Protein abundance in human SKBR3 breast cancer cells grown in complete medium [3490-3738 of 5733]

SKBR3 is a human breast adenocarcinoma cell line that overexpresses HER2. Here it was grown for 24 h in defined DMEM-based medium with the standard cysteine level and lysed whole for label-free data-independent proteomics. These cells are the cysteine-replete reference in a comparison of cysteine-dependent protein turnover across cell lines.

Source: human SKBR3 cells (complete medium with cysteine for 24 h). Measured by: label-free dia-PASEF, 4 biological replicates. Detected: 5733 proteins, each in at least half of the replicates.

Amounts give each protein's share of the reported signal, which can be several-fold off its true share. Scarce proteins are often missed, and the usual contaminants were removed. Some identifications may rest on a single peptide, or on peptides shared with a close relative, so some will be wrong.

ALAD [P13716]: 23 ppm; AKAP17A [Q02040]: 23 ppm; TAF12 [Q16514]: 23 ppm; FBP1 [P09467]: 23 ppm; ECI2 [O75521]: 23 ppm; PRPF38A [Q8NAV1]: 23 ppm; HAUS1 [Q96CS2]: 23 ppm; ATP6V0A1 [Q93050]: 23 ppm; FMR1 [Q06787]: 23 ppm.
PGM5 [Q15124]: 23 ppm; ZBTB7A [O95365]: 23 ppm; GNL3L [Q9NVN8]: 23 ppm; TNS3 [Q68CZ2]: 23 ppm; ATXN10 [Q9UBB4]: 23 ppm; MAP7D1 [Q3KQU3]: 23 ppm; TMX2 [Q9Y320]: 23 ppm; UBE2F [Q969M7]: 23 ppm; S100A2 [P29034]: 23 ppm.
PREB [Q9HCU5]: 23 ppm; IGSF8 [Q969P0]: 23 ppm; AIDA [Q96BJ3]: 23 ppm; MORC2 [Q9Y6X9]: 23 ppm; MIS18A [Q9NYP9]: 23 ppm; DNTTIP1 [Q9H147]: 23 ppm; MYOF [Q9NZM1]: 23 ppm; ASH2L [Q9UBL3]: 23 ppm; RICTOR [Q6R327]: 23 ppm.
EPN2 [O95208]: 23 ppm; OGT [O15294]: 23 ppm; CDC16 [Q13042]: 23 ppm; CUL3 [Q13618]: 23 ppm; AK6 [Q9Y3D8]: 23 ppm; SLMAP [Q14BN4]: 23 ppm; MAN2B1 [O00754]: 23 ppm; LUC7L [Q9NQ29]: 23 ppm; MFAP3L [O75121]: 23 ppm.
ADAT2 [Q7Z6V5]: 23 ppm; SREK1 [Q8WXA9]: 23 ppm; SENP3 [Q9H4L4]: 23 ppm; IGSF3 [O75054]: 23 ppm; SLC39A10 [Q9ULF5]: 23 ppm; MGME1 [Q9BQP7]: 23 ppm; NCAPH2 [Q6IBW4]: 23 ppm; METTL16 [Q86W50]: 23 ppm; RNF31 [Q96EP0]: 23 ppm.
TMED7 [Q9Y3B3]: 23 ppm; GRK6 [P43250]: 23 ppm; ZNF512B [Q96KM6]: 23 ppm; TBC1D24 [Q9ULP9]: 23 ppm; SFT2D3 [Q587I9]: 23 ppm; COG3 [Q96JB2]: 23 ppm; WDHD1 [O75717]: 23 ppm; LRWD1 [Q9UFC0]: 23 ppm; MCM3AP [O60318]: 23 ppm.
ING3 [Q9NXR8]: 22 ppm; EHBP1 [Q8NDI1]: 22 ppm; BET1 [O15155]: 22 ppm; BOD1L1 [Q8NFC6]: 22 ppm; ZMYM3 [Q14202]: 22 ppm; ZNF330 [Q9Y3S2]: 22 ppm; APOOL [Q6UXV4]: 22 ppm; YRDC [Q86U90]: 22 ppm; MEMO1 [Q9Y316]: 22 ppm.
ANKRD28 [O15084]: 22 ppm; RANBP10 [Q6VN20]: 22 ppm; METTL1 [Q9UBP6]: 22 ppm; POLR2E [P19388]: 22 ppm; TBC1D2B [Q9UPU7]: 22 ppm; CIB1 [Q99828]: 22 ppm; ZNF574 [Q6ZN55]: 22 ppm; KAT7 [O95251]: 22 ppm; ARID1B [Q8NFD5]: 22 ppm.
FKBPL [Q9UIM3]: 22 ppm; DDX31 [Q9H8H2]: 22 ppm; BCL7C [Q8WUZ0]: 22 ppm; PAXBP1 [Q9Y5B6]: 22 ppm; CDKN1B [P46527]: 22 ppm; TRNT1 [Q96Q11]: 22 ppm; UBE3A [Q05086]: 22 ppm; EML3 [Q32P44]: 22 ppm; SRGAP3 [O43295]: 22 ppm.
TTF2 [Q9UNY4]: 22 ppm; PCNT [O95613]: 22 ppm; MAGI3 [Q5TCQ9]: 22 ppm; MGRN1 [O60291]: 22 ppm; TBC1D10A [Q9BXI6]: 22 ppm; ASMTL [O95671]: 22 ppm; ZNF318 [Q5VUA4]: 22 ppm; GTSE1 [Q9NYZ3]: 22 ppm; TBC1D23 [Q9NUY8]: 22 ppm.
WDR12 [Q9GZL7]: 22 ppm; HSPBP1 [Q9NZL4]: 22 ppm; E2F4 [Q16254]: 22 ppm; ARID4B [Q4LE39]: 22 ppm; FAHD2A [Q96GK7]: 22 ppm; MRPL27 [Q9P0M9]: 22 ppm; CHMP4C [Q96CF2]: 22 ppm; ERVK3-1 [B3KNS4]: 22 ppm; PHF12 [Q96QT6]: 22 ppm.
FKBP11 [Q9NYL4]: 22 ppm; GYS1 [P13807]: 22 ppm; DTD1 [Q8TEA8]: 22 ppm; ARHGEF17 [Q96PE2]: 22 ppm; NOMO2 [Q5JPE7]: 22 ppm; ZNF512 [Q96ME7]: 22 ppm; ZNF131 [P52739]: 22 ppm; ATG2A [Q2TAZ0]: 22 ppm; DDX56 [Q9NY93]: 22 ppm.
SAR1B [Q9Y6B6]: 22 ppm; CHAF1B [Q13112]: 22 ppm; DPH3 [Q96FX2]: 22 ppm; BLMH [Q13867]: 22 ppm; CYRIB [Q9NUQ9]: 22 ppm; MRI1 [Q9BV20]: 22 ppm; DNM2 [P50570]: 22 ppm; RBM34 [P42696]: 22 ppm; SMC3 [Q9UQE7]: 22 ppm.
WDR36 [Q8NI36]: 22 ppm; TINF2 [Q9BSI4]: 22 ppm; HYCC2 [Q8IXS8]: 22 ppm; ESD [P10768]: 22 ppm; FDX2 [Q6P4F2]: 22 ppm; TMED5 [Q9Y3A6]: 22 ppm; CEP41 [Q9BYV8]: 21 ppm; EDEM3 [Q9BZQ6]: 21 ppm; TRIP13 [Q15645]: 21 ppm.
ZNF480 [Q8WV37]: 21 ppm; RABEPK [Q7Z6M1]: 21 ppm; ALKBH5 [Q6P6C2]: 21 ppm; RAB8A [P61006]: 21 ppm; NTAQ1 [Q96HA8]: 21 ppm; CASP8 [Q14790]: 21 ppm; ITPRID2 [P28290]: 21 ppm; MAD2L1 [Q13257]: 21 ppm; TBC1D17 [Q9HA65]: 21 ppm.
OXLD1 [Q5BKU9]: 21 ppm; SFXN4 [Q6P4A7]: 21 ppm; CDK5RAP2 [Q96SN8]: 21 ppm; ZNF525 [Q8N782]: 21 ppm; RBMX2 [Q9Y388]: 21 ppm; TBC1D4 [O60343]: 21 ppm; PPAT [Q06203]: 21 ppm; SETD2 [Q9BYW2]: 21 ppm; NGLY1 [Q96IV0]: 21 ppm.
NFIB [O00712]: 21 ppm; GNA13 [Q14344]: 21 ppm; MCAT [Q8IVS2]: 21 ppm; MSH3 [P20585]: 21 ppm; UTP11 [Q9Y3A2]: 21 ppm; DYNLT1 [P63172]: 21 ppm; TSPAN13 [O95857]: 21 ppm; GALK2 [Q01415]: 21 ppm; AHR [P35869]: 21 ppm.
USP19 [O94966]: 21 ppm; TDP2 [O95551]: 21 ppm; SRGAP2 [O75044]: 21 ppm; PGM3 [O95394]: 21 ppm; SSH2 [Q76I76]: 21 ppm; GAK [O14976]: 21 ppm; LAMTOR3 [Q9UHA4]: 21 ppm; UQCRQ [O14949]: 21 ppm; ARL3 [P36405]: 21 ppm.
CAB39 [Q9Y376]: 21 ppm; FYTTD1 [Q96QD9]: 21 ppm; ITFG1 [Q8TB96]: 21 ppm; CBX4 [O00257]: 21 ppm; RER1 [O15258]: 21 ppm; DARS2 [Q6PI48]: 21 ppm; SRC [P12931]: 21 ppm; ILK [Q13418]: 21 ppm; RAB27B [O00194]: 21 ppm.
VPS51 [Q9UID3]: 21 ppm; CEP97 [Q8IW35]: 21 ppm; KIF1C [O43896]: 21 ppm; COX6A1 [P12074]: 21 ppm; SNIP1 [Q8TAD8]: 21 ppm; MAGT1 [Q9H0U3]: 21 ppm; WDR13 [Q9H1Z4]: 21 ppm; INTS3 [Q68E01]: 21 ppm; PTPN18 [Q99952]: 21 ppm.
MED4 [Q9NPJ6]: 21 ppm; RBM6 [P78332]: 21 ppm; VPS25 [Q9BRG1]: 21 ppm; ENDOD1 [O94919]: 21 ppm; SEH1L [Q96EE3]: 21 ppm; MRPL11 [Q9Y3B7]: 21 ppm; TRAPPC8 [Q9Y2L5]: 21 ppm; EXOSC2 [Q13868]: 21 ppm; NT5DC1 [Q5TFE4]: 21 ppm.
AUP1 [Q9Y679]: 21 ppm; NDUFB8 [O95169]: 21 ppm; BAX [Q07812]: 21 ppm; MCL1 [Q07820]: 21 ppm; CDH8 [P55286]: 21 ppm; DUS3L [Q96G46]: 21 ppm; SLBP [Q14493]: 21 ppm; MICALL1 [Q8N3F8]: 21 ppm; NSD3 [Q9BZ95]: 21 ppm.
COPS5 [Q92905]: 21 ppm; PDCL [Q13371]: 21 ppm; NFKB2 [Q00653]: 21 ppm; ACACA [Q13085]: 21 ppm; CD63 [P08962]: 21 ppm; PPP4C [P60510]: 21 ppm; PTS [Q03393]: 21 ppm; RP2 [O75695]: 21 ppm; YIPF6 [Q96EC8]: 21 ppm.
NUP58 [Q9BVL2]: 21 ppm; TTC9C [Q8N5M4]: 20 ppm; BUD31 [P41223]: 20 ppm; PRR12 [Q9ULL5]: 20 ppm; NUP155 [O75694]: 20 ppm; DNAJB9 [Q9UBS3]: 20 ppm; PCIF1 [Q9H4Z3]: 20 ppm; VPS18 [Q9P253]: 20 ppm; ESS2 [Q96DF8]: 20 ppm.
KCTD15 [Q96SI1]: 20 ppm; ARRB1 [P49407]: 20 ppm; FOSB [P53539]: 20 ppm; CASP3 [P42574]: 20 ppm; PMPCA [Q10713]: 20 ppm; MRPS7 [Q9Y2R9]: 20 ppm; PRAF2 [O60831]: 20 ppm; CNOT2 [Q9NZN8]: 20 ppm; RUSC1 [Q9BVN2]: 20 ppm.
MID1IP1 [Q9NPA3]: 20 ppm; FHIP1A [Q05DH4]: 20 ppm; VWA8 [A3KMH1]: 20 ppm; GLCCI1 [Q86VQ1]: 20 ppm; FGFR1OP2 [Q9NVK5]: 20 ppm; EMSY [Q7Z589]: 20 ppm; CBX6 [O95503]: 20 ppm; NUP42 [O15504]: 20 ppm; PMF1 [Q6P1K2]: 20 ppm.
SNX33 [Q8WV41]: 20 ppm; PRSS8 [Q16651]: 20 ppm; GRN [P28799]: 20 ppm; GPR107 [Q5VW38]: 20 ppm; CREB3L4 [Q8TEY5]: 20 ppm; CASP6 [P55212]: 20 ppm; SPRYD3 [Q8NCJ5]: 20 ppm; WDR5 [P61964]: 20 ppm; OSTC [Q9NRP0]: 20 ppm.
CPT1A [P50416]: 20 ppm; ISCA1 [Q9BUE6]: 20 ppm; TMEM126B [Q8IUX1]: 20 ppm; TJP3 [O95049]: 20 ppm; WWC1 [Q8IX03]: 20 ppm; VDR [P11473]: 20 ppm.